Title: Neurospora crassa NCU02358 – Protein SDS23 [Q7S4W8]

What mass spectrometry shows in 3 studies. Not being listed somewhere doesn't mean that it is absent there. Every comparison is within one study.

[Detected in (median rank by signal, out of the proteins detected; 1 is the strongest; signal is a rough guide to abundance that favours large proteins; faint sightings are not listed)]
conidia  rank 1100 of 3600 (1 study)
cultured cells  rank 1900 of 3200 (2 studies, 1600 to 2100)
mycelium  rank 2200 of 3600 (1 study)